## Staphylococcus aureus SAUSA300_1116 (Thiamine pyrophosphokinase)

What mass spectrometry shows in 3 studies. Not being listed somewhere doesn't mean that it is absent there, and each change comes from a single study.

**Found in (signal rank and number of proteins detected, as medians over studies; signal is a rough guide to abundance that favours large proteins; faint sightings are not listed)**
  cultured cells; #1000 of 1600 (2 studies, 940 to 1100)

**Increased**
  Staphylococcus aureus JE2 (MRSA) cultures grown on agar; growth on bovine serum vs growth on BHI: 1.6x (n=5)
  Staphylococcus aureus JE2 (MRSA) cultures grown on agar; growth in milk vs growth on BHI: 1.8x (n=5)